**Os06g0165800, Caffeoyl-CoA O-methyltransferase, Oryza sativa [A0A0P0WTG9]**

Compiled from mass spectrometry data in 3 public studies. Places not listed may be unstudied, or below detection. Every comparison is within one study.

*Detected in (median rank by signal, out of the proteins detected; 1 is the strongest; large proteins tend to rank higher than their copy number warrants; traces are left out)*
leaf — #2100 of 7700 (2 studies, 1800 to 2300)
seedling — #1700 of 4200 (1 study)

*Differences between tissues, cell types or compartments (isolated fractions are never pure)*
Oryza sativa | seed vs leaf | 2.1-fold lower (n=3)